# CAMPLR22A2D_LOCUS2925 – ATP synthase subunit d mitochondrial, Triticum aestivum [W5BEP1]

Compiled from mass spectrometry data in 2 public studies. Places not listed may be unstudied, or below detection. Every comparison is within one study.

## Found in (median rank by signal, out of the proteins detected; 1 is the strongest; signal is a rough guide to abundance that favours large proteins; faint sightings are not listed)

* leaf [#55 of 4100 (1 study)]
* sourdough bread (microbial community with Triticum aestivum) [#520 of 1800 (1 study)]
* yeast bread (Triticum aestivum with Saccharomyces cerevisiae) [#750 of 1400 (1 study)]

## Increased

* drought (20% PEG-6000, 8 days) vs control [leaves of hydroponically grown wheat seedlings (cultivar Leningradskaya 6)]: 1.7x (n=3)